# Mus musculus Celsr3, Cadherin EGF LAG seven-pass G-type receptor 3 [Q91ZI0]

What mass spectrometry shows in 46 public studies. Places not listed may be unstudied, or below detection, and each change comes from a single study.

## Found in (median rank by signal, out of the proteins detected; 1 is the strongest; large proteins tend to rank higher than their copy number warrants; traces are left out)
cortical GFP-negative cells | no. 680 of 3900 (2 studies, 180 to 1200)
nucleus pulposus | no. 850 of 4300 (1 study)
primary neurons | no. 1600 of 9200 (1 study)
urine | no. 840 of 2000 (1 study)
skeletal muscle | no. 2500 of 6500 (3 studies, 440 to 3800)
cortical neurons (Mus musculus with West Nile virus) | no. 2200 of 4800 (1 study)
bEnd.3 cells | no. 2400 of 5600 (1 study)
cortical neurons | no. 2600 of 6000 (5 studies, 1500 to 3700)
liver | no. 3100 of 7100 (9 studies, middle half 2600 to 3800)
IMG microglial cells | no. 3700 of 8100 (1 study)
brain | no. 3400 of 6700 (4 studies, 1900 to 3600)
microglia | no. 3100 of 5200 (3 studies, 81 to 3700)
neuroblastoma tumor | no. 3900 of 8200 (2 studies, 2800 to 4900)
mast cells | no. 3600 of 6600 (1 study)
CD4+ T cells | no. 3500 of 6100 (1 study)
bone marrow | no. 3700 of 6200 (1 study)
MIN6 cells | no. 4300 of 8300 (1 study)
spleen | no. 4500 of 8600 (3 studies, 4100 to 4600)
Neuro-2a cells | no. 4400 of 7200 (2 studies, 4100 to 4800)
lung | no. 5000 of 8800 (2 studies, 4900 to 5100)
embryonic fibroblasts | no. 4700 of 7600 (2 studies, 4600 to 4900)
visceral adipose tissue | no. 5300 of 8700 (1 study)
brown adipose tissue | no. 5000 of 7900 (1 study)
hippocampal neurons | no. 5100 of 8000 (1 study)
subcutaneous adipose tissue | no. 5800 of 8700 (1 study)
colon | no. 5900 of 8800 (1 study)

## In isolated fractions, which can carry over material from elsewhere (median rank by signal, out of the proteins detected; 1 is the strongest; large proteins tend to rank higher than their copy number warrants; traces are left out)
striatum, synaptic membranes | no. 520 of 3000 (1 study)

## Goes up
HCC recurrence vs no recurrence, in distant normal liver tissue of mice with hepatocellular carcinoma: 4.9x (n=7)
E15.5 vs E14, in neocortex lysate of CD-1 mice: 4.3x (n=3)

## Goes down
4 weeks vs 1 week of age, in brain of C57BL/6J mice: 2x (n=9)
transfected Kdo2-lipid A (1 ng/mL, 24 h) vs untreated, in immortalized bone-marrow-derived macrophages from mice: 2.5x (n=3)

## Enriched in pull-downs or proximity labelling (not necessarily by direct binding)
LysoTag lysosome IP vs mock IP, wild-type VPS35, in anti-HA pull-downs from immortalized mouse embryonic fibroblasts: 26x (n=6)
LysoTag lysosome IP vs mock IP, in anti-HA pull-downs from homozygous VPS35 D620N knock-in mouse embryonic fibroblasts: 17x (n=6)
anti-IgLON5 antibody-induced IgLON5 cluster proximity labeling vs control IgG labeling, in primary hippocampal neurons from wild-type neonatal mice cultured to DIV12, biotinylated by antibody-guided proximity labeling: 5.6x (n=4)

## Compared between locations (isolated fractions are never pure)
GFP-positive interneurons vs GFP-negative cells, both from sham mice, in Mus musculus: 2.5x lower (n=6)